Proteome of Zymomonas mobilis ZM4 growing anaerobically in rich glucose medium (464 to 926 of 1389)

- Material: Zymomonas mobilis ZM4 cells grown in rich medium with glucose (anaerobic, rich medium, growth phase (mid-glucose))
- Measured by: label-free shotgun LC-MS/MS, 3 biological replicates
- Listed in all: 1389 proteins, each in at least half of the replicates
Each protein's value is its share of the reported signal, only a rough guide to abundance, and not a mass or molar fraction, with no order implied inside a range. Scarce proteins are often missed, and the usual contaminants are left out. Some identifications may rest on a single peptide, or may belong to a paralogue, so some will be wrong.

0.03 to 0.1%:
- Chorismate synthase (aroC)
- N-succinylarginine dihydrolase (astB)
- Sulfate adenylyltransferase subunit 2 (cysD)
- Chaperone protein DnaJ (dnaJ)
- Guanylate kinase (gmk)
- Imidazole glycerol phosphate synthase subunit HisH (hisH)
- UDP-N-acetylmuramoyl-L-alanyl-D-glutamate--2,6-diaminopimelate ligase (murE)
- Ribosome maturation factor RimP (rimP)
- RNA pyrophosphohydrolase (rppH)
- Methylenetetrahydrofolate--tRNA-(uracil-5-)-methyltransferase TrmFO (trmFO)
- Ubiquinone/menaquinone biosynthesis C-methyltransferase UbiE (ubiE)
- Fmu (Sun) domain protein (ZMO0017)
- PhoH-like protein (ZMO0075)
- DUF2141 domain-containing protein (ZMO0148)
- Uncharacterized protein (ZMO0270)
- Efflux transporter, RND family, MFP subunit (ZMO0287)
- ZMO0348
- Hsp33 protein (ZMO0410)
- FeS assembly ATPase SufC (ZMO0425)
- FAS1-like dehydratase domain-containing protein (ZMO0486)
- ZMO0583
- Flagellin (ZMO0629)
- ZMO0708
- Antibiotic biosynthesis monooxygenase (ZMO0739)
- ZMO0743
- Glutaredoxin (ZMO0753)
- Glyoxalase/bleomycin resistance protein/dioxygenase (ZMO0760)
- Methyltransferase type 12 (ZMO0776)
- Efflux transporter, RND family, MFP subunit (ZMO0779)
- Nucleoid-associated protein ZMO0862 (ZMO0862)
- ZMO0863
- Hopanoid-associated sugar epimerase (ZMO0867)
- PAS domain-containing protein (ZMO0896)
- DUF885 domain-containing protein (ZMO0912)
- 2-nitropropane dioxygenase, NPD (ZMO0917)
- ZMO1054
- mannose-1-phosphate guanylyltransferase (ZMO1233)
- Transcriptional regulator, LacI family (ZMO1283)
- ZMO1311
- Aldo/keto reductase (ZMO1344)
- N-carbamoylputrescine amidase (ZMO1370)
- N-acetyltransferase domain-containing protein (ZMO1400)
- Squalene-hopene cyclase (ZMO1548)
- ZMO1552
- Dyp-type peroxidase family (ZMO1573)
- Aminotransferase (ZMO1682)
- S-(hydroxymethyl)glutathione dehydrogenase (ZMO1722)
- Extracellular ligand-binding receptor (ZMO1760)
- ZMOp32x034

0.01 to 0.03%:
- Anhydro-N-acetylmuramic acid kinase (anmK)
- Biotin synthase (bioB)
- Phosphoadenosine 5'-phosphosulfate reductase (cysH)
- Succinyl-diaminopimelate desuccinylase (dapE)
- 2-hydroxyacid dehydrogenase homolog (ddh)
- Peptide deformylase (def)
- Deoxyuridine 5'-triphosphate nucleotidohydrolase (dut)
- GTP-binding protein EngB (engB)
- Flagellar P-ring protein (flgI)
- Methionyl-tRNA formyltransferase (fmt)
- Glycerol-3-phosphate dehydrogenase [NAD(P)+] (gpsA)
- Imidazole glycerol phosphate synthase subunit HisF (hisF)
- Phosphoribosyl-AMP cyclohydrolase (hisI)
- Hydroxysqualene synthase (hpnC)
- Presqualene diphosphate synthase (hpnD)
- Hydroxysqualene dehydroxylase (hpnE)
- ATP-dependent protease subunit HslV (hslV)
- 4-diphosphocytidyl-2-C-methyl-D-erythritol kinase (ispE)
- Probable potassium transport system protein Kup (kup)
- DNA ligase (ligA)
- Lipoyl synthase (lipA)
- tRNA-2-methylthio-N(6)-dimethylallyladenosine synthase (miaB)
- tRNA uridine 5-carboxymethylaminomethyl modification enzyme MnmG (mnmG)
- Large-conductance mechanosensitive channel (mscL)
- UDP-N-acetylmuramoylalanine--D-glutamate ligase (murD)
- Transcriptional repressor NrdR (nrdR)
- Pantothenate synthetase (panC)
- Acid phosphatase (phoC)
- Alkaline phosphatase PhoD (phoD)
- Phosphate-specific transport system accessory protein PhoU homolog (phoU)
- Phosphate acyltransferase (plsX)
- Phosphate import ATP-binding protein PstB (pstB)
- Aspartate carbamoyltransferase catalytic subunit (pyrB)
- S-adenosylmethionine:tRNA ribosyltransferase-isomerase (queA)
- 7-cyano-7-deazaguanine synthase (queC)
- Ribosome-binding factor A (rbfA)
- 6,7-dimethyl-8-ribityllumazine synthase (ribH)
- Ribosome maturation factor RimM (rimM)
- Ribonuclease 3 (rnc)
- Ribonuclease D (rnd)
- Ribonuclease PH (rph)
- Large ribosomal subunit protein uL30 (rpmD)
- Ribosomal silencing factor RsfS (rsfS)
- Ribosomal RNA small subunit methyltransferase H (rsmH)
- Holliday junction branch migration complex subunit RuvB (ruvB)
- Levansucrase (sacB)
- Protein-export protein SecB (secB)
- Squalene--hopene cyclase (shc)
- SsrA-binding protein (smpB)
- Sec-independent protein translocase protein TatA (tatA)
- Queuine tRNA-ribosyltransferase (tgt)
- Thymidylate synthase (thyA)
- tRNA (guanine-N(7)-)-methyltransferase (trmB)
- Indole-3-glycerol phosphate synthase (trpC)
- N-(5'-phosphoribosyl)anthranilate isomerase (trpF)
- NAD(P)H dehydrogenase (quinone) (trpR)
- UvrABC system protein A (uvrA)
- UvrABC system protein B (uvrB)
- Exodeoxyribonuclease 7 large subunit (xseA)
- Heparinase II/III family protein (ZMO0019)
- 4Fe-4S ferredoxin-type domain-containing protein (ZMO0021)
- ZMO0038
- ZMO0041
- Aldo/keto reductase (ZMO0062)
- Glutaredoxin, GrxB family (ZMO0070)
- NHL repeat-containing protein (ZMO0072)
- CBS domain containing protein (ZMO0073)
- CheW protein (ZMO0078)
- ZMO0081
- Chemotaxis protein CheA (ZMO0083)
- Methyl-accepting chemotaxis sensory transducer (ZMO0085)
- GTP pyrophosphokinase rsh (ZMO0086)
- Beta-lactamase (ZMO0103)
- aminodeoxychorismate synthase (ZMO0113)
- Cys-tRNA(Pro)/Cys-tRNA(Cys) deacylase (ZMO0125)
- S1/P1 nuclease (ZMO0127)
- Metallophosphoesterase (ZMO0131)
- Sel1 domain protein repeat-containing protein (ZMO0137)
- protein-tyrosine-phosphatase (ZMO0140)
- ABC transporter related protein (ZMO0143)
- Peptidase M28 (ZMO0145)
- Uncharacterized protein (ZMO0156)
- MotA/TolQ/ExbB proton channel (ZMO0161)
- Protein TolR (ZMO0162)
- Cell division and transport-associated protein TolA (ZMO0164)
- L-serine dehydratase (ZMO0189)
- DSBA oxidoreductase (ZMO0191)
- ZMO0200
- Glutamine amidotransferase of anthranilate synthase (ZMO0201)
- 5-formyltetrahydrofolate cyclo-ligase (ZMO0215)
- Short-chain dehydrogenase/reductase SDR (ZMO0226)
- ZMO0227
- Iron-sulfur cluster carrier protein (ZMO0236)
- ZMO0256
- ABC transporter related protein (ZMO0275)
- Efflux transporter, RND family, MFP subunit (ZMO0282)
- Efflux pump membrane transporter (ZMO0283)
- RND efflux system, outer membrane lipoprotein, NodT family (ZMO0285)
- CNNM transmembrane domain-containing protein (ZMO0297)
- Uncharacterized protein (ZMO0298)
- Stress responsive alpha-beta barrel domain protein (ZMO0305)
- ZMO0311
- Amidohydrolase (ZMO0312)
- ATPase MipZ (ZMO0335)
- ZMO0347
- CDP-glycerol:poly(Glycerophosphate) glycerophosphotransferase (ZMO0352)
- 4-diphosphocytidyl-2C-methyl-D-erythritol synthase (ZMO0353)
- ZMO0354
- ZMO0411
- SufBD protein (ZMO0426)
- Arginase/agmatinase/formiminoglutamase (ZMO0432)
- Pseudouridine synthase (ZMO0439)
- HAD-superfamily hydrolase, subfamily IA, variant 3 (ZMO0442)
- Ribonucleoside-diphosphate reductase subunit beta (ZMO0443)
- Lipolytic protein G-D-S-L family (ZMO0444)
- ZMO0465
- Two component transcriptional regulator, winged helix family (ZMO0478)
- Fructose-1,6-bisphosphatase (ZMO0482)
- HpcH/HpaI aldolase (ZMO0487)
- Oligopeptidase B (ZMO0490)
- Nitrogen regulatory protein P-II (ZMO0492)
- Glycosyl transferase family 2 (ZMO0503)
- YlxR domain-containing protein (ZMO0555)
- Glucose sorbosone dehydrogenase (ZMO0558)
- ATPase (ZMO0559)
- chorismate mutase (ZMO0563)
- ABC transporter, conserved site (ZMO0572)
- DNA 3'-5' helicase (ZMO0574)
- Methyltransferase (ZMO0575)
- ZMO0589
- OmpA/MotB domain protein (ZMO0602)
- Flagellar motor protein MotA (ZMO0603)
- Flagellin domain protein (ZMO0604)
- Flagellar hook-associated protein 1 (ZMO0605)
- Flagellar basal-body rod protein FlgG (ZMO0609)
- Basal-body rod modification protein FlgD (ZMO0612)
- Flagella basal body P-ring formation protein FlgA (ZMO0619)
- Uncharacterized protein (ZMO0627)
- Glycosyl transferase family 2 (ZMO0628)
- Flagellar M-ring protein FliF (ZMO0634)
- Flagellar assembly protein FliH (ZMO0636)
- Flagellum-specific ATP synthase (ZMO0637)
- Chitooligosaccharide deacetylase (ZMO0654)
- adenosine deaminase (ZMO0655)
- Phosphoribosyltransferase (ZMO0656)
- Arginine/ornithine succinyltransferase subunit (ZMO0657)
- ATP synthase F(0) sector subunit c (ZMO0668)
- CRISPR-associated protein, Csy1 family (ZMO0682)
- YfdX protein (ZMO0694)
- Ppx/GppA phosphatase (ZMO0713)
- Polyphosphate kinase-2-related domain-containing protein (ZMO0716)
- TPR repeat-containing protein (ZMO0757)
- ZMO0759
- Palmitoyl-protein thioesterase ABHD10, mitochondrial (ZMO0764)
- Uncharacterized protein (ZMO0767)
- Acriflavin resistance protein (ZMO0778)
- RND efflux system, outer membrane lipoprotein, NodT family (ZMO0780)
- Transcriptional regulator, LysR family (ZMO0781)
- Glucose-methanol-choline oxidoreductase (ZMO0787)
- Prolyl oligopeptidase (ZMO0794)
- Sporulation domain protein (ZMO0803)
- NLP/P60 protein (ZMO0805)
- 6-carboxy-5,6,7,8-tetrahydropterin synthase (ZMO0818)
- Pyridoxal-5'-phosphate-dependent protein beta subunit (ZMO0821)
- ZMO0836
- Sporulation domain protein (ZMO0840)
- Peptidyl-prolyl cis-trans isomerase (ZMO0853)
- Cysteine desulfurase (ZMO0859)
- ZMO0861
- Replicative DNA helicase (ZMO0865)
- DUF192 domain-containing protein (ZMO0886)
- ZMO0899
- Lipopolysaccharide biosynthesis protein (ZMO0908)
- Heavy metal transport/detoxification protein (ZMO0916)
- Uncharacterized protein (ZMO0921)
- Mammalian cell entry related domain protein (ZMO0926)
- Glutathione S-transferase domain protein (ZMO0935)
- Aromatic-amino-acid transaminase (ZMO0937)
- N-acetylglucosamine-6-phosphate deacetylase (ZMO0962)
- RND efflux system, outer membrane lipoprotein, NodT family (ZMO0964)
- Purine nucleoside permease (ZMO0970)
- Hopanoid biosynthesis associated protein HpnK (ZMO0974)
- TonB-dependent receptor (ZMO0979)
- Heat shock protein Hsp20 (ZMO0989)
- Peptidase S10 serine carboxypeptidase (ZMO0992)
- hydroxymethylpyrimidine kinase (ZMO1003)
- Methyltransferase (ZMO1005)
- FAD linked oxidase domain protein (ZMO1008)
- dTTP/UTP pyrophosphatase (ZMO1013)
- Mammalian cell entry related domain protein (ZMO1016)
- Alpha/beta fold family hydrolase-like protein (ZMO1021)
- Cysteine desulfurase (ZMO1022)
- Cyclopropane-fatty-acyl-phospholipid synthase (ZMO1033)
- LemA family protein (ZMO1043)
- Phage shock protein A, PspA (ZMO1063)
- ZMO1070
- MiaB-like tRNA modifying enzyme (ZMO1071)
- Cellulose synthase operon C domain protein (ZMO1085)
- Glucanase (ZMO1086)
- Hydrolase, TatD family (ZMO1093)
- ZMO1096
- Thioredoxin (ZMO1097)
- DNA 3'-5' helicase (ZMO1098)
- Double-strand break repair protein AddB (ZMO1099)
- histidine kinase (ZMO1105)
- tRNA-dihydrouridine synthase (ZMO1127)
- CinA domain protein (ZMO1130)
- Acetolactate synthase small subunit (ZMO1140)
- Translocation and assembly module TamB C-terminal domain-containing protein (ZMO1173)
- Regulatory protein VirG (ZMO1177)
- Uncharacterized RNA methyltransferase ZMO1179 (ZMO1179)
- ZMO1190
- Molybdopterin-synthase adenylyltransferase (ZMO1192)
- Sugar-phosphate isomerase, RpiB/LacA/LacB family (ZMO1200)
- Pyridine nucleotide-disulfide oxidoreductase dimerization region (ZMO1211)
- Uncharacterized protein (ZMO1221)
- Dipeptide epimerase (ZMO1228)
- ZMO1229
- Uncharacterized protein ZMO1242 (ZMO1242)
- Mandelate racemase/muconate lactonizing protein (ZMO1264)
- uroporphyrinogen-III C-methyltransferase (ZMO1271)
- Glycosyl transferase group 1 (ZMO1287)
- Peptidase S10 serine carboxypeptidase (ZMO1291)
- Sugar isomerase (SIS) (ZMO1294)
- WavE lipopolysaccharide synthesis (ZMO1301)
- ZMO1303
- Fumarate hydratase class I (ZMO1307)
- Uncharacterized protein (ZMO1315)
- Fmu (Sun) domain protein (ZMO1320)
- tRNA/rRNA methyltransferase (SpoU) (ZMO1328)
- MscS Mechanosensitive ion channel (ZMO1331)
- YceI family protein (ZMO1334)
- Molybdopterin binding domain protein (ZMO1350)
- UPF0303 protein ZMO1353 (ZMO1353)
- ABC transporter related protein (ZMO1355)
- Toxic anion resistance family protein (ZMO1385)
- Two component transcriptional regulator, winged helix family (ZMO1387)
- Cytochrome c biogenesis protein transmembrane region (ZMO1389)
- DUF2141 domain-containing protein (ZMO1392)
- RNA polymerase, sigma-24 subunit, ECF subfamily (ZMO1404)
- Response regulator receiver protein (ZMO1405)
- ZMO1420
- Peptidase M16 domain protein (ZMO1423)
- LPS-assembly lipoprotein (ZMO1434)
- DUF3576 domain-containing protein (ZMO1436)
- FAD dependent oxidoreductase (ZMO1441)
- Purine nucleoside permease (ZMO1451)
- 3-mercaptopyruvate sulfurtransferase (ZMO1460)
- Alpha/beta hydrolase fold protein (ZMO1466)
- TonB-dependent receptor plug (ZMO1475)
- Deoxyguanosinetriphosphate triphosphohydrolase (ZMO1485)
- 3-deoxy-D-manno-octulosonate cytidylyltransferase (ZMO1489)
- Stringent starvation protein B (ZMO1504)
- DUF2093 domain-containing protein (ZMO1520)
- RND efflux system, outer membrane lipoprotein, NodT family (ZMO1525)
- KpsF/GutQ family protein (ZMO1530)
- ATPase involved in DNA repair (ZMO1536)
- DNA polymerase III subunit alpha (ZMO1538)
- Cobaltochelatase subunit CobT (ZMO1543)
- Cytochrome bd ubiquinol oxidase subunit I (ZMO1571)
- Short-chain dehydrogenase/reductase SDR (ZMO1576)
- TIR protein (ZMO1589)
- Alanine racemase (ZMO1592)
- Peptidase M61 domain protein (ZMO1593)
- Hopanoid biosynthesis associated RND transporter like protein HpnN (ZMO1599)
- Phosphodiesterase I (ZMO1604)
- Toluene tolerance family protein (ZMO1612)
- ZMO1622
- Import inner membrane translocase subunit Tim44 (ZMO1636)
- DUF4136 domain-containing protein (ZMO1641)
- ZMO1646
- phosphoenolpyruvate--protein phosphotransferase (ZMO1651)
- Transcriptional regulator, XRE family (ZMO1656)
- Carboxyl-terminal protease (ZMO1667)
- Uncharacterized protein (ZMO1671)
- Aldo/keto reductase (ZMO1673)
- Protein-disulfide isomerase-like protein (ZMO1675)
- DUF721 domain-containing protein (ZMO1676)
- prephenate dehydratase (ZMO1678)
- ZMO1698
- Outer membrane lipoprotein carrier protein LolA (ZMO1701)
- DNA translocase FtsK (ZMO1702)
- Ubiquinone biosynthesis hydroxylase, UbiH/UbiF/VisC/COQ6 family (ZMO1703)
- Thioredoxin domain protein (ZMO1705)
- Signal peptidase I (ZMO1710)
- Peptidyl-prolyl cis-trans isomerase (ZMO1712)
- Two component transcriptional regulator, LytTR family (ZMO1738)
- Methionine synthase (ZMO1746)
- Methylenetetrahydrofolate reductase (ZMO1747)
- VacJ family lipoprotein (ZMO1749)
- ferredoxin--NADP(+) reductase (ZMO1753)
- NAD(P)H quinone oxidoreductase, PIG3 family (ZMO1772)
- Antibiotic biosynthesis monooxygenase (ZMO1780)
- TIGR02300 family protein (ZMO1794)
- ZMO1797
- Phenazine biosynthesis protein PhzF family (ZMO1800)
- phosphoglycolate phosphatase (ZMO1805)
- ZMO1810
- FAD:protein FMN transferase (ZMO1842)
- Probable nicotinate-nucleotide pyrophosphorylase [carboxylating] (ZMO1870)
- SAM-dependent methyltransferase-like protein (ZMO1889)
- Mitochondrial processing peptidase-like protein (ZMO1890)
- Inner membrane protein (ZMO1901)
- SmpA/OmlA domain protein (ZMO1908)
- DUF177 domain-containing protein (ZMO1909)
- ZMO1913
- Capsule polysaccharide biosynthesis protein (ZMO1922)
- ZMO1924
- Type I restriction modification DNA specificity domain-containing protein (ZMO1933)
- DNA repair protein RecN (ZMO1956)
- Glycosyl transferase group 1 (ZMO1957)
- Sel1 domain protein repeat-containing protein (ZMO1969)
- Secreted protein (ZMO1976)
- ParB-like partition protein (ZMO1978)
- Aldo/keto reductase (ZMO1984)
- Biopolymer transport protein ExbD/TolR (ZMO2025)
- ZMO2031
- ZMO2041
- ZMO2043
- ZMOp32x020
- ZMOp32x025
- ZMOp33x012
- ZMOp36x025
- ZMOp39x018

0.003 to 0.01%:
- ATP-dependent Clp protease adapter protein ClpS (clpS)
- Siroheme synthase (cysG)
- Flagellar L-ring protein (flgH)
- Octanoyltransferase (lipB)
- tRNA modification GTPase MnmE (mnmE)
- 3-methyl-2-oxobutanoate hydroxymethyltransferase 2 (panB2)
- Phosphatidylserine decarboxylase proenzyme (psd)
- Ribosomal RNA large subunit methyltransferase E (rlmE)
- RNA polymerase sigma factor RpoH (rpoH)
- tRNA N6-adenosine threonylcarbamoyltransferase (tsaD)
- Cyclohexadienyl dehydrogenase (tyrC)
- ZMO0018
- Cysteine-rich domain-containing protein (ZMO0022)
- Ankyrin (ZMO0035)
- Histidine acid phosphatase (ZMO0061)
- MobA-like NTP transferase domain-containing protein (ZMO0107)
- Glutamine amidotransferase of anthranilate synthase (ZMO0114)
- Aminoglycoside phosphotransferase (ZMO0139)
- RNA polymerase sigma-54 factor (ZMO0274)
- OstA family protein (ZMO0276)
- Glycosyl transferase group 1 (ZMO0306)
- Riboflavin biosynthesis protein (ZMO0322)
- ParB-like nuclease (ZMO0350)
- Iron-sulfur cluster assembly accessory protein (ZMO0429)
- Pyrimidine 5'-nucleotidase (ZMO0430)
- SGNH hydrolase-type esterase domain-containing protein (ZMO0445)
- Uncharacterized RNA pseudouridine synthase ZMO0505 (ZMO0505)
- GCN5-related N-acetyltransferase (ZMO0508)
- Uncharacterized acyl-CoA thioester hydrolase ZMO0511 (ZMO0511)
- ZMO0537
- Polyprenyl synthetase (ZMO0564)
- Flagellar basal-body rod protein FlgF (ZMO0610)
- Negative regulator of flagellin synthesis (ZMO0621)
- ZMO0624
- Cobyrinic acid ac-diamide synthase (ZMO0625)
- Flagellar motor switch protein FliN (ZMO0644)
- Flagellar hook-associated protein 2 (ZMO0651)
- Peptidase M20 (ZMO0658)
- Dicarboxylate transport domain-containing protein (ZMO0664)
- SH3-like domain-containing protein (ZMO0746)
- Histidine phosphotransferase ChpT C-terminal domain-containing protein (ZMO0752)
- Tetratricopeptide domain protein (ZMO0763)
- Gluconate 2-dehydrogenase (Acceptor) (ZMO0788)
- ABC transporter related protein (ZMO0910)
- coproporphyrinogen oxidase (ZMO0951)
- Transcriptional regulator, TetR family (ZMO0963)
- Threonylcarbamoyl-AMP synthase (ZMO0999)
- ABC-type transport auxiliary lipoprotein component domain-containing protein (ZMO1015)
- ABC transporter related protein (ZMO1017)
- Polynucleotide adenylyltransferase region (ZMO1056)
- Preprotein translocase subunit SecD (ZMO1068)
- Cyclic di-GMP-binding protein (ZMO1084)
- Lytic murein transglycosylase (ZMO1087)
- beta-N-acetylhexosaminidase (ZMO1171)
- TPR repeat-containing protein (ZMO1183)
- Lytic transglycosylase catalytic (ZMO1186)
- Glucose-methanol-choline oxidoreductase (ZMO1285)
- BMFP domain-containing protein YqiC (ZMO1305)
- Thymidylate kinase (ZMO1318)
- Carboxymethylenebutenolidase (ZMO1351)
- Coproporphyrinogen-III oxidase (ZMO1364)
- Uncharacterized protein (ZMO1373)
- Alpha/beta hydrolase fold protein (ZMO1406)
- Peptidase M22 glycoprotease (ZMO1414)
- UvrD/REP helicase (ZMO1484)
- Acriflavin resistance protein (ZMO1528)
- ZMO1531
- Ferrous iron transport protein B (ZMO1541)
- ZMO1553
- ABC transporter related protein (ZMO1590)
- ZMO1669
- L-asparaginase, type II (ZMO1683)
- Folate-binding protein YgfZ (ZMO1688)
- Purine nucleoside phosphorylase (ZMO1723)
- serine O-acetyltransferase (ZMO1730)
- Proteinase inhibitor I42 chagasin domain-containing protein (ZMO1750)
- ABC transporter related protein (ZMO1790)
- 2-nitropropane dioxygenase NPD (ZMO1861)
- Ribonuclease I-like protein (ZMO1869)
- Glutaredoxin (ZMO1873)
- Isochorismatase hydrolase (ZMO1887)
- Sec translocon accessory complex subunit YajC (ZMO1898)
- histidine kinase (ZMO1962)
- Uncharacterized protein (ZMO2014)
- Capsule biosynthesis phosphatase (ZMO2017)
- ZMOp32x004
- ZMOp32x022
- ZMOp32x028
- ZMOp33x023
- ZMOp36x032